# TCDM_02614 – Mu-adaptin 1 in Trypanosoma cruzi [V5BLL2]

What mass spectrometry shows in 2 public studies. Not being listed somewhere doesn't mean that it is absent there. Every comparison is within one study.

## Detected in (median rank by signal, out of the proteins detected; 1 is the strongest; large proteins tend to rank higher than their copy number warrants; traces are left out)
cultured cells (Trypanosoma cruzi with Rattus norvegicus) [no. 440 of 3100 (1 study)]
cultured cells [no. 1600 of 3400 (2 studies, 1400 to 1900)]

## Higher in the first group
metacyclic trypomastigotes vs epimastigotes, in Trypanosoma cruzi Sylvio X10 metacyclic trypomastigotes purified from culture vs Trypanosoma cruzi Sylvio X10 epimastigotes from axenic culture: 1.7× (n=4)
amastigotes vs epimastigotes, in Trypanosoma cruzi Sylvio X10 amastigotes purified from infected H9-C2 cardiomyocyte cultures vs Trypanosoma cruzi Sylvio X10 epimastigotes from axenic culture: 4.3× (n=4)
cell-derived trypomastigotes vs epimastigotes, in Trypanosoma cruzi Sylvio X10 cell culture-derived trypomastigotes from infected H9-C2 cardiomyocyte cultures vs Trypanosoma cruzi Sylvio X10 epimastigotes from axenic culture: 2.4× (n=4)